== coaD, Phosphopantetheine adenylyltransferase, Lactococcus lactis [Q9CDQ6] ==

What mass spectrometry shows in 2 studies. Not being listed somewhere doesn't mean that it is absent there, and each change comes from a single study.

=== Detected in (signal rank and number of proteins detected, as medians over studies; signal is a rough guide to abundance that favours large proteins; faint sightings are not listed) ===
- cultured cells	rank 170 of 890 (1 study)
- cultured cells	rank 620 of 1000 (1 study)

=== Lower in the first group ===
- Lactococcus lactis subsp. lactis biovar diacetylactis FM03 cells from lactose-limited chemostats; pH 8 vs pH 6: 2.1-fold (n=4)